== Os04g0636900 – OSJNBb0034I13.9 protein in Oryza sativa ==

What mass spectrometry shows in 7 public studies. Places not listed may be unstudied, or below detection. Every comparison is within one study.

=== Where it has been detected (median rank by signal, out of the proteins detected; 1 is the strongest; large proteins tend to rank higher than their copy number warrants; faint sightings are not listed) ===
* leaf  no. 1500 of 7700 (4 studies, 1200 to 3400)
* seedling  no. 1500 of 4200 (1 study)
* cultured cells  no. 1000 of 1900 (1 study)
* shoot  no. 1600 of 4300 (1 study)
* shoot (Oryza sativa with Rhizoctonia solani)  no. 1700 of 4300 (1 study)
* seed  no. 3700 of 6000 (1 study)

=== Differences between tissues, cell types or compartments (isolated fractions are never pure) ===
* seed vs leaf [Oryza sativa]: 3.1-fold lower (n=3)